**Arabidopsis thaliana EXPA8, Expansin-A8**

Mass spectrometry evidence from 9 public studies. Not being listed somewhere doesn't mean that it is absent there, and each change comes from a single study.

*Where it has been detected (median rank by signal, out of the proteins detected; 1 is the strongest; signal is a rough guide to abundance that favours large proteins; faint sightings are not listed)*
* leaf	#1400 of 4000 (2 studies, 360 to 2400)
* seedling	#3200 of 6500 (2 studies, 2800 to 3700)
* whole plant	#7200 of 10000 (1 study)

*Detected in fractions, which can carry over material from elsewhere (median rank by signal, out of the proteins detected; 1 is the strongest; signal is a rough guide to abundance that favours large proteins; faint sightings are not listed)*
* leaf apoplast, apoplastic fluid (Arabidopsis thaliana with Albugo candida)	#280 of 2000 (1 study)
* leaf apoplast, apoplastic fluid (Arabidopsis thaliana with Albugo laibachii)	#340 of 2000 (1 study)
* leaf apoplast, apoplastic fluid	#360 of 1800 (1 study)
* rosette, apoplast	#240 of 820 (1 study)
* leaf, cell wall	#600 of 2300 (1 study)

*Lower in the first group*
* apoplastic cell wall-associated proteins extracted with CaCl2 from rosettes of Arabidopsis thaliana accession Col-0; cold acclimation vs non-acclimated: 2.2-fold (n=4)
* Arabidopsis thaliana plants; nitrogen starvation vs control with nitrogen, in atg7 knockout: quantified only in atg7 control (n=4)